== NCOA4, Nuclear receptor coactivator 4 in Homo sapiens [Q13772] ==

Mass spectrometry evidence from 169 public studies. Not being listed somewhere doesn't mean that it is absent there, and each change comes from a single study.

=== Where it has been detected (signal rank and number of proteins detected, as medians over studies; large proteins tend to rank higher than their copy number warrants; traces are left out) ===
- LM2 cells [rank 1000 of 7400 (1 study)]
- foreskin fibroblasts [rank 1300 of 7200 (1 study)]
- A549-ACE2 cells (Homo sapiens with Severe acute respiratory syndrome-related coronavirus) [rank 1400 of 5700 (1 study)]
- A549-ACE2 cells [rank 1500 of 5700 (1 study)]
- A549-ACE2 cells (Homo sapiens with Severe acute respiratory syndrome coronavirus 2) [rank 1600 of 5700 (1 study)]
- 1BR3-hTERT cells [rank 1900 of 7400 (1 study)]
- gingival fibroblasts (Homo sapiens with Human alphaherpesvirus 1) [rank 1700 of 5200 (1 study)]
- COR-L24 cells [rank 2300 of 8500 (1 study)]
- hematopoietic stem cells [rank 1600 of 3500 (1 study)]
- valve interstitial cells [rank 2400 of 7600 (1 study)]
- esophagus [rank 1200 of 1900 (1 study)]
- A-498 cells [rank 1600 of 3300 (1 study)]
- MelJuSo cells [rank 2400 of 6700 (1 study)]
- urothelial cells [rank 2600 of 7500 (1 study)]
- HFF-1 cells (Homo sapiens with Monkeypox virus) [rank 1700 of 3000 (1 study)]
- HFFF-TERT fibroblasts (Homo sapiens with human cytomegalovirus) [rank 2300 of 5800 (1 study)]
- RCC4 cells [rank 2500 of 6300 (1 study)]
- BT-549 cells [rank 2700 of 7200 (2 studies, 1400 to 3900)]
- A549-hACE2 cells (Homo sapiens with Severe acute respiratory syndrome coronavirus 2) [rank 2600 of 6700 (1 study)]
- HFF-1 cells [rank 1800 of 3100 (1 study)]
- A549-hACE2 cells [rank 2700 of 6700 (1 study)]
- urothelial cells (Homo sapiens with BK polyomavirus) [rank 2800 of 7500 (1 study)]
- head and neck squamous cell carcinoma tumor [rank 3100 of 9200 (1 study)]
- renal proximal tubular epithelial cells [rank 2900 of 7500 (1 study)]
- Tig120 fibroblasts [rank 2000 of 3500 (1 study)]
- renal proximal tubular epithelial cells (Homo sapiens with BK polyomavirus) [rank 2900 of 7500 (1 study)]
- IMR-90 cells [rank 2900 of 7500 (1 study)]
- HaCaT cells [rank 2600 of 5800 (1 study)]
- Flp-In 293 cells [rank 3000 of 7700 (1 study)]
- HPAC cells [rank 2700 of 6100 (1 study)]
- OVCAR-8 cells [rank 2900 of 6600 (1 study)]
- mesenchymal stem cells [rank 2800 of 6300 (1 study)]
- soleus muscle [rank 2700 of 5800 (1 study)]
- VL-17A cells [rank 2900 of 6100 (1 study)]
- TEX cells [rank 3000 of 6800 (1 study)]
- Ewing sarcoma cells [rank 3200 of 7300 (1 study)]
- monocyte-derived macrophages [rank 2700 of 5000 (2 studies, 1600 to 3700)]
- SK-MEL-28 cells [rank 3900 of 11000 (1 study)]
- skin-derived mast cells [rank 2400 of 4100 (1 study)]
- LM3 cells [rank 2800 of 5300 (1 study)]
- Huh7 cells [rank 3900 of 9800 (3 studies, 2700 to 6400)]
- dermal fibroblasts [rank 3000 of 5700 (4 studies, 2100 to 5600)]
- hepatocytes [rank 2900 of 5200 (1 study)]
- TIG-3 cells [rank 3400 of 6700 (1 study)]
- HT-29 cells [rank 3700 of 8000 (2 studies, 2300 to 5200)]
- fibroblasts (Homo sapiens with Murine respirovirus) [rank 3700 of 7300 (1 study)]
- OCI-Ly1 cells [rank 3900 of 7900 (1 study)]
- K029A cells [rank 3600 of 6600 (1 study)]
- HaCaT cells (Homo sapiens with Human alphaherpesvirus 1) [rank 3400 of 5800 (1 study)]
- cholangiocytes [rank 3800 of 7500 (1 study)]
- fibroblasts [rank 3800 of 7300 (1 study)]
- SIG-M5 cells [rank 3400 of 5800 (1 study)]
- NCI-H660 cells [rank 4400 of 9500 (1 study)]
- K562 cells [rank 3900 of 7300 (3 studies, 1900 to 4800)]
- trophectoderm-like cells [rank 4200 of 8600 (1 study)]
- OV231 cells [rank 3900 of 7200 (1 study)]
- osteoblasts [rank 3900 of 7100 (1 study)]
- A549 cells [rank 4000 of 7400 (5 studies, 2700 to 4700)]
- keratinocytes [rank 3300 of 4900 (1 study)]
- THP-1 macrophages [rank 4000 of 7100 (1 study)]
- HFFF-TERT fibroblasts (Homo sapiens with Human betaherpesvirus 5) [rank 3700 of 6200 (1 study)]
- neutrophils [rank 3400 of 5000 (1 study)]
- RC-K8 cells [rank 4300 of 7800 (1 study)]
- LS174T cells [rank 3700 of 6000 (1 study)]
- induced pluripotent stem cells [rank 4200 of 7600 (2 studies, 3700 to 4800)]
- HAP1 cells [rank 4300 of 7600 (1 study)]
- embryoid bodies [rank 4300 of 7200 (1 study)]
- HUVEC [rank 4100 of 6500 (1 study)]
- hTERT RPE-1 cells [rank 4300 of 7100 (1 study)]
- RKO cells [rank 4400 of 7100 (2 studies, 3900 to 4900)]
- embryonic stem cells [rank 5000 of 9000 (1 study)]
- HCT116 cells [rank 5200 of 9900 (2 studies, 4400 to 6100)]
- MIA PaCa-2 cells [rank 4400 of 6900 (4 studies, 3600 to 5400)]
- MDA-MB-231 cells [rank 4400 of 7000 (7 studies, 2500 to 6200)]
- HepG2 cells [rank 4800 of 8200 (7 studies, 2100 to 5700)]
- SW480 cells [rank 4500 of 7200 (2 studies, 3200 to 5800)]
- KBM-7 cells [rank 4600 of 7500 (1 study)]
- SUM159PT cells [rank 4500 of 7200 (1 study)]
- SW1990 cells [rank 4600 of 7000 (1 study)]
- DLD-1 cells [rank 5300 of 9300 (2 studies, 4800 to 5800)]
- kidney tubular epithelial cells [rank 5300 of 9200 (1 study)]
- cultured breast cell line [rank 4700 of 6900 (1 study)]
- LNCaP AI cells [rank 4600 of 6700 (1 study)]
- THP-1 macrophages (Homo sapiens with Vaccinia virus) [rank 4800 of 7200 (1 study)]
- SW1463 cells [rank 5300 of 8600 (1 study)]
- Mast97 cells [rank 5300 of 8700 (1 study)]
- LS180 cells [rank 6000 of 11000 (1 study)]
- MAST109 cells [rank 5400 of 8700 (1 study)]
- iPSC-derived cardiomyocytes [rank 6100 of 11000 (1 study)]
- T-REx-293 cells [rank 5500 of 8900 (1 study)]
- CD4+ T cells [rank 5200 of 7700 (1 study)]
- HEK293 Flp-In cells [rank 5500 of 8400 (1 study)]
- MCF7 cells [rank 5600 of 8600 (3 studies, 920 to 5800)]
- MDA-MB-468 cells [rank 6300 of 11000 (1 study)]
- HT-1080 cells [rank 5800 of 8900 (1 study)]
- PC-3 cells [rank 6100 of 9000 (1 study)]
- lymphoma cell lines [rank 6200 of 9100 (1 study)]
- iPSC-derived macrophages [rank 6300 of 9100 (1 study)]
- 1321N1 cells [rank 7300 of 11000 (1 study)]

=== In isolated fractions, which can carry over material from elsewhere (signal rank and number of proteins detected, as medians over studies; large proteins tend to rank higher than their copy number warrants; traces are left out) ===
- K562 cells, lysosomal insoluble fraction [rank 170 of 3600 (1 study)]
- MRC-5 cells, membranes [rank 470 of 2800 (1 study)]
- HEK293T cells, lysosomes [rank 550 of 2700 (1 study)]
- myoblasts, membranes [rank 590 of 3000 (1 study)]
- A549 cells, late endosomes (Homo sapiens with Influenza A virus) [rank 1000 of 7200 (1 study)]
- A549 cells, early endosomes (Homo sapiens with Influenza A virus) [rank 1300 of 7400 (1 study)]
- IMR-90 cells, insoluble fraction [rank 1800 of 7300 (1 study)]

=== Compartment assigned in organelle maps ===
- Golgi apparatus, including endosome and lysosome [HCC827 cells, U251 cells]
- cytosol [HEK293 cells, A549 cells]
- ribosome [SGBS adipocytes]

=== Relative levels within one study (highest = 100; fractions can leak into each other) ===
- pleura cancer cell lines 100, upper aerodigestive tract cancer cell lines 96, pancreas cancer cell lines 83, stomach cancer cell lines 80, down to haematopoietic and lymphoid cancer cell lines 48
- BT-549 cells 100, HCC1937 cells 20, HCC1569 cells 17, HCC1954 cells 14, down to HCC70 cells 9
- SUM149PT cells 100, MDA-MB-157 cells 58, HCC38 cells 53, CAL-51 cells 48, down to HCC1419 cells 34
- BT-549 cells 100, HCC1937 cells 21, MDA-MB-231 cells 18, MDA-MB-468 cells 16, down to SUM185PE cells 14
- foreskin fibroblasts 100, induced pluripotent stem cells 26, embryoid bodies 20
- HT-29 cells 100, induced pluripotent stem cells 58, RKO cells 43
- foreskin fibroblasts 100, embryonic stem cells 63, embryoid bodies 43
- COR-L24 cells 100, SU.86.86 cells 2, KYSE-270 cells 1
- HPAC cells 100, SW1990 cells 27, AsPC-1 cells 17, PANC-1 cells 16, down to Panc 10.05 cells 2
- fractions of MDA-MB-231 cells: blebbisomes 100, motile vesicles 75, large extracellular vesicles 34, small extracellular vesicles 23

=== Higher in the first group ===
- vemurafenib (24 h) vs untreated — human A375 melanoma cells — 1.5x (n=3)
- UNC0642 vs DMSO, SARS-CoV-2 infected — human A549-hACE2 cells — 1.6x (n=2)
- nsp15 K290A EndoU mutant vs wild-type SARS-CoV-2 (72 h) — human stem cell-derived lung alveolar type II epithelial cells — quantified only in K290A 72h (n=3)
- EBV infection (2 days) vs uninfected — primary B cells isolated from human peripheral blood and cultured — 2x (n=3)
- BT-549 triple-negative breast cancer cells vs non-tumorigenic MCF-10A cells — human BT-549 breast cancer cells vs human MCF-10A breast epithelial cells — 2.3x (n=9)
- 0.3 µM Compound X (18 h) vs DMSO vehicle — primary human intrahepatic cholangiocytes grown in culture — 1.7x (n=3)
- 3 µM Compound X (18 h) vs DMSO vehicle — primary human intrahepatic cholangiocytes grown in culture — 2x (n=3)
- 1% O2 vs 20% O2 for 7 days — primary human coronary artery endothelial cells cultured for 7 days — quantified only in 1% O2 (n=5)
- covalent PIN1 inhibitor CL41 vs DMSO — cultured human cells — 2.6x (n=2)
- covalent PIN1 inhibitor CL71 vs DMSO — cultured human cells — 2.1x (n=2)
- covalent PIN1 inhibitor CL74 vs DMSO — cultured human cells — 1.5x (n=2)
- Torin plus ATR inhibitor vs Torin alone — cultured human cells (FamC set) — 4.4x (n=4)
- Torin plus ATR inhibitor vs Torin alone — cultured human cells (FamB set) — 8x (n=4)
- Q-VD-OPh vs DMSO vehicle — normal human epidermal keratinocytes cultured from neonatal foreskin — 1.8x (n=3)
- orthochromatic stage vs polychromatophilic stage — FACS-sorted erythroid cells from in vitro differentiation of human CD34+ hematopoietic stem and progenitor cells — 1.9x (n=4)
- chloroquine vs untreated — human Hap1 cells — 3.9x (n=2)
- chloroquine vs untreated, both DDI2 knockout — human Hap1 cells — 5.5x (n=2)
- gefitinib-resistant HCC827/GR vs parental HCC827 — human HCC827 lung adenocarcinoma cells — 2x (n=3)
- Httex1 72Q-GFP vs GFP alone — urea-soluble insoluble fraction of human HEK293 cells transfected with huntingtin exon 1 constructs — 2.3x (n=3)
- MG132 vs untreated, in wild type — mitochondria isolated from human HEK293 cells — 2.6x (n=3)
- MG132 vs DMSO in complete medium — human HEK293T cells — 11x (n=4)
- MG132 vs DMSO in cysteine-free medium — human HEK293T cells — 8.2x (n=4)
- MG132 (from 2 h after infection) vs no MG132, in vaccinia virus infection at 12 h — human HFFF-TERT fibroblasts — 7.7x (n=3)
- elesclomol with CuCl2 vs vehicle (DMSO) — human HT-1080 fibrosarcoma cells — 2.4x (n=3)
- RSL3 vs vehicle (DMSO) — human HT-1080 fibrosarcoma cells — 1.4x (n=3)
- 25 µM mitragynine (24 h) vs DMSO vehicle — human HT-29 colorectal adenocarcinoma cells — 8.5x (n=5)
- 50 µM mitragynine (24 h) vs DMSO vehicle — human HT-29 colorectal adenocarcinoma cells — 13x (n=5)
- 1 mM FAC vs untreated — human Huh7 hepatoma cells — 2.5x (n=4)
- 10 mM FAC vs untreated — human Huh7 hepatoma cells — 6x (n=4)
- 1 mM FAC with copper vs untreated — human Huh7 hepatoma cells — 3.1x (n=4)
- 10 mM FAC with copper vs untreated — human Huh7 hepatoma cells — 4.9x (n=4)
- ATG12 knockout vs wild type — human H9 embryonic stem cell-derived induced neurons at day 20 of differentiation — 1.6x (n=4)
- day 13 of differentiation vs day 0 iPSCs — human Ff-I01 iPSCs differentiated into hepatocyte-like cells in 2D culture — 3.1x (n=3)
- day 21 of differentiation vs day 0 iPSCs — human Ff-I01 iPSCs differentiated into hepatocyte-like cells in 2D culture — 1.5x (n=3)
- pitavastatin (24 h) vs DMSO — human K029A melanoma cells — 1.3x (n=3)
- chronic BRAF-inhibitor resistant vs parental, both DMSO-treated — human K029A melanoma cells — 1.4x (n=3)
- CDS2 knockout vs control sgRNA — human K562 leukemia cells — 2.4x (n=4)
- MYLIP knockdown vs non-targeting control — lysosomes isolated by Lyso-IP from human K562 CRISPRi cells (total lysosomal extract) — 2.6x (n=3)
- ATP6V1E1 knockdown vs non-targeting control — lysosomes isolated by Lyso-IP from human K562 CRISPRi cells (total lysosomal extract) — 14x (n=3)
- PLXNB2 siRNA knockdown vs control siRNA, both as clusters — human MDA-MB-231 breast cancer cells — 2x (n=3)
- cisplatin-resistant vs cisplatin-sensitive — human MDA-MB-231 triple-negative breast cancer cells — 2.9x (n=3)
- palbociclib (7 days) vs DMSO, in serum-containing medium — human MDA-MB-231 breast cancer cells — 2.2x (n=2)
- palbociclib (7 days) vs DMSO, serum-free medium for the last 24 h — human MDA-MB-231 breast cancer cells — 1.6x (n=3)
- JPH203 plus MK-2206 vs JPH203 alone — human MIA PaCa-2 pancreatic cancer cells — 1.8x (n=3)
- hydroxychloroquine vs water control — human MIA PaCa-2 pancreatic cancer cells — quantified only in HCQ (n=3)
- IFN-γ (48 h) vs no IFN-γ, both with PTP4A1 siRNA — human NCI-H1944 lung adenocarcinoma cells — 1.7x (n=3)
- EZH2 inhibitor vs DMSO — human OCI-Ly18 diffuse large B cell lymphoma cells — 3.2x (n=4)
- DOT1L inhibitor plus EZH2 inhibitor vs DMSO — human OCI-Ly18 diffuse large B cell lymphoma cells — 2.8x (n=4)
- EZH2 inhibitor vs DMSO — human OCI-Ly7 diffuse large B cell lymphoma cells — 1.9x (n=4)
- EZH2 inhibitor vs DMSO — human OCI-Ly8 diffuse large B cell lymphoma cells — 1.5x (n=4)
- ATG9A knockout vs sgGAL4 control — human OVCAR-8 ovarian cancer cells — 7.3x (n=3)
- 12 h after enzymatic dissociation vs undissociated monolayer — human induced pluripotent stem cell-derived retinal pigment epithelium monolayers — 1.3x (n=3)
- rosiglitazone vs DMSO (4 days) — in vitro differentiated human SGBS adipocytes — 1.6x (n=4)
- 10 µM TBBPS vs DMSO (4 days) — in vitro differentiated human SGBS adipocytes — 1.7x (n=4)
- rosiglitazone vs DMSO (8 days) — in vitro differentiated human SGBS adipocytes — 1.6x (n=3)
- 10 µM TBBPS vs DMSO (8 days) — in vitro differentiated human SGBS adipocytes — 1.6x (n=4)
- CDS2 knockout vs control sgRNA — human SK-MEL-2 melanoma cells — 1.7x (n=4)
- MPP8 knockout vs non-targeting control — human SK-N-BE2 neuroblastoma cells expressing Cas9 — 1.7x (n=3)
- chloroquine vs untreated — small extracellular vesicles from human triple-negative breast cancer cells — 2.9x (n=3)
- chloroquine vs untreated, both in MAP1LC3B knockout — small extracellular vesicles from human triple-negative breast cancer cells — 2.9x (n=2)
- EL133 vs DMSO — human U2OS cells — 3.6x (n=4)
- EL133 vs Bardoxolone — human U2OS cells — 2.7x (n=4)

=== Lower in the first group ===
- A. baumannii outer membrane vesicles (100 μg/ml, 3 h) vs PBS — human A549 lung epithelial cells — 4.6x (n=5)
- SARS-CoV-2 infection (24 h) vs mock — human Calu-3 cells — 1.5x (n=3)
- ancestral SARS-CoV-2 (3 days) vs UV-inactivated ancestral virus — human Calu-3 lung adenocarcinoma cells — 1.3x (n=3)
- alpha variant SARS-CoV-2 (3 days) vs not infected — human Calu-3 lung adenocarcinoma cells — 1.4x (n=3)
- C7 (10 µM, 1 h) vs DMSO, both stimulated with bFGF — human D425 medulloblastoma cells — 1.9x (n=3)
- doxycycline-induced anti-PRSS35 shRNA vs anti-PRSS35 shRNA without doxycycline (DMSO) — extracellular matrix purified from cultured human dermal fibroblasts with inducible shRNA, treated with sorbitol — 2.9x (n=3)
- embryoid bodies vs iPSCs — embryoid bodies differentiated from human hi12 iPSCs vs human hi12 induced pluripotent stem cells — 1.3x (n=3)
- embryoid body differentiation vs undifferentiated stem cells — embryoid bodies differentiated from human H9 embryonic stem cells vs human H9 embryonic stem cells — 1.5x (n=3)
- HSV-1 RF (3 h) vs mock — nuclear fraction of primary human foreskin fibroblasts — 1.8x (n=3)
- non-peripartum cardiomyopathy vs healthy donors — left ventricular myocardium of adult women — 1.5x (n=4)
- COX6B1 knockout vs wild type — human HEK293 cells — quantified only in Wild type (n=3)
- hypoxia (1% O2, 1 week) vs normoxia (21% O2) — human HEK293 wild-type cells — 2.2x (n=3)
- PNPLA3-I148M vs wild-type PNPLA3 — human Hep3B hepatoma cells with endogenous PNPLA3 (HiBiT-tagged) — 1.4x (n=8)
- diclofenac plus interleukin-6 vs interleukin-6 alone — human HepG2 hepatoma cells — 1.8x (n=3)
- diclofenac vs DMSO vehicle — human HepG2 hepatoma cells — 1.8x (n=3)
- Inflachromene (5 days) vs untreated — proliferative early-passage human IMR90 lung fibroblasts — 1.7x (n=3)
- serum starvation (0.01% FBS, 1 day) vs complete medium — proliferative early-passage human IMR90 lung fibroblasts — 1.5x (n=3)
- day 4 vs day 0 of neuronal differentiation — H9 human embryonic stem cells differentiating into induced neurons by NGN2 induction — 1.7x (n=2)
- day 6 vs day 0 of neuronal differentiation — H9 human embryonic stem cells differentiating into induced neurons by NGN2 induction — 1.8x (n=2)
- day 8 vs day 0 of neuronal differentiation — H9 human embryonic stem cells differentiating into induced neurons by NGN2 induction — 1.6x (n=2)
- day 10 vs day 0 of neuronal differentiation — H9 human embryonic stem cells differentiating into induced neurons by NGN2 induction — 1.6x (n=2)
- day 12 vs day 0 of neuronal differentiation — H9 human embryonic stem cells differentiating into induced neurons by NGN2 induction — 1.6x (n=2)
- day 7 of neuronal induction vs undifferentiated iPSCs — human iPSC-derived cells carrying doxycycline-inducible NGN2, cultured feeder-free — 1.6x (n=3)
- day 14 of neuronal induction vs undifferentiated iPSCs — human iPSC-derived cells carrying doxycycline-inducible NGN2, cultured feeder-free — quantified only in iPSC (n=3)
- iPSC 201B7 vs parental dermal fibroblasts — human induced pluripotent stem cells 201B7 vs human dermal fibroblasts HDF1388 in culture — 2.4x (n=3)
- day 3 of neuronal differentiation vs undifferentiated iPSCs — human KOLF2.1J iPSCs differentiated into neurons in culture — 2.7x (n=5)
- day 7 of neuronal differentiation vs undifferentiated iPSCs — human KOLF2.1J iPSCs differentiated into neurons in culture — 2.7x (n=5)
- day 10 of neuronal differentiation vs undifferentiated iPSCs — human KOLF2.1J iPSCs differentiated into neurons in culture — 3.2x (n=5)
- day 14 of neuronal differentiation vs undifferentiated iPSCs — human KOLF2.1J iPSCs differentiated into neurons in culture — 4.1x (n=5); this study has 2 more such comparisons
- differentiation day 4 (96 h) vs proliferating myoblasts (day -1) — immortalized human KM155C25 skeletal muscle satellite cells — 1.4x (n=3)
- compound T (48 h) vs DMSO — human LNCaP cells — 3.6x (n=3)
- co-culture with neural progenitor cells vs spheroids alone — human MCF-7 breast cancer cells FACS-sorted from 3D spheroids — 1.6x (n=4)
- CD44 siRNA knockdown vs control — human MDA-MB-231 breast cancer cells — 2.2x (n=3)
- vvDD-IL2 vaccinia virus infection vs mock — human PANC-1 pancreatic carcinoma cells — 1.4x (n=4)
- 500 nM brequinar (7 days) vs DMSO — human PaTu-8902 pancreatic cancer cells — 1.5x (n=3)
- 5 uM brequinar (7 days) vs DMSO — human PaTu-8902 pancreatic cancer cells — 2.8x (n=3)
- compound T (48 h) vs DMSO — human PC3 cells — 1.8x (n=3)
- day 3 vs day 0 of neuronal induction, 2D culture — human ReNcell neural stem cells differentiated into neurons — 1.4x (n=2)
- 10 µM TBBPA vs DMSO (8 days) — in vitro differentiated human SGBS adipocytes — 1.5x (n=4)
- hypoxia vs normoxia, both at pH 7.4 — human SW1222 colorectal cancer cells — 2x (n=3)
- MVA infection (4 h) vs mock-infected (4 h) — PMA-differentiated human THP-1 macrophages — 1.5x (n=2)
- aging vs control — human WI-38 fibroblast cells — 3x

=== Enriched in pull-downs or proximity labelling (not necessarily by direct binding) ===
- HA-SARS-CoV-2 ORF3 pull-down vs control pull-down — anti-HA pull-downs from human A549 cells expressing HA-tagged viral proteins — quantified only in SARS2 ORF3 (n=4)
- RAF1 catalytic domain-TurboID vs GFP-TurboID, both in full medium — streptavidin pull-downs of biotinylated proteins from human cells with doxycycline-inducible TurboID fusions — 2.1x (n=3)
- RAF1 catalytic domain-TurboID vs GFP-TurboID, both serum starved for 20 h — streptavidin pull-downs of biotinylated proteins from human cells with doxycycline-inducible TurboID fusions — 2.4x (n=3)
- RAF1 catalytic domain-TurboID vs GFP-TurboID, both amino acid starved for 30 min — streptavidin pull-downs of biotinylated proteins from human cells with doxycycline-inducible TurboID fusions — 3x (n=3)
- HA lysosome IP vs FLAG control IP, both mepazine-treated — lysosome immunoprecipitates (LysoIP, HA-tagged) from patient-derived glioblastoma stem-like cells vs FLAG-tag control immunoprecipitates from patient-derived glioblastoma stem-like cells — quantified only in HA mepazine (n=4)
- anti-p62 immunoprecipitation vs IgG control, parental cells with bafilomycin A1 — immunoprecipitates from human HCT116 colon carcinoma cells — quantified only in WT p62 BafA1 (n=4)
- anti-p62 immunoprecipitation vs IgG control, trisomy 13 cells with bafilomycin A1 — immunoprecipitates from human HCT116 colon carcinoma cells — quantified only in 13/3 p62 BafA1 (n=4)
- anti-p62 immunoprecipitation vs IgG control, tetrasomy 5 cells with bafilomycin A1 — immunoprecipitates from human HCT116 colon carcinoma cells — quantified only in 5/4 p62 BafA1 (n=4)
- FLAG-USP19 pull-down vs FLAG-MXRA8 pull-down — anti-FLAG pull-downs from human HEK293T cells — 2.8x (n=4)

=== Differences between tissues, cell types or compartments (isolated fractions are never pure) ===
- fibroblasts vs iPSCs — Homo sapiens — 3.8x higher (n=3)
- foreskin fibroblasts vs H9 embryonic stem cells — Homo sapiens — 1.6x higher (n=3)
- foreskin fibroblasts vs HS980 embryonic stem cells — Homo sapiens — 1.4x higher (n=3)
- HT-29 cells vs iPSCs — Homo sapiens — 1.7x higher (n=3)
- MoVes vs small EVs — extracellular vesicles from human MDA-MB-231 breast cancer cells — 3.3x higher (n=3)

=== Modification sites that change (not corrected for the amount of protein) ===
- K42 GlyGly(K) remnant of ubiquitin and ISG15 conjugation (Q13772): ISG15 knockdown vs control — lipid droplets isolated from oleic acid-treated, Mycobacterium tuberculosis-infected human THP-1 macrophages — quantified only in Control (n=3)
- S302 phosphorylation (Q13772): vvDD-IL2 vaccinia virus infection vs mock — human PANC-1 pancreatic carcinoma cells — 1.6x lower (n=4)
- S302 phosphorylation (Q13772): SCF (30 min) vs untreated — human skin-derived mast cells cultured from skin — quantified only in SCF 30 min (n=3)
- S302 phosphorylation (Q13772): SCF (30 min) vs untreated — human skin-derived mast cells cultured from foreskin tissue — quantified only in SCF 30 min (n=3)
- S334 phosphorylation (Q13772): vvDD-IL2 vaccinia virus infection vs mock — human PANC-1 pancreatic carcinoma cells — 1.9x lower (n=4)
- S456 phosphorylation (Q13772): 10% serum (10 min) vs untreated — human cardiac myocytes (HCM) in culture — 2.4x lower (n=4)
- S456 phosphorylation (Q13772): 10% serum (10 min) vs untreated — human HepG2 cells — 2.4x higher (n=4)
- S456 phosphorylation (Q13772): 10% serum (10 min) vs untreated — human ML-1 cells — 34x lower (n=4)
- S530 phosphorylation (Q13772): 10% serum (10 min) vs untreated — human cardiac myocytes (HCM) in culture — 24x lower (n=4)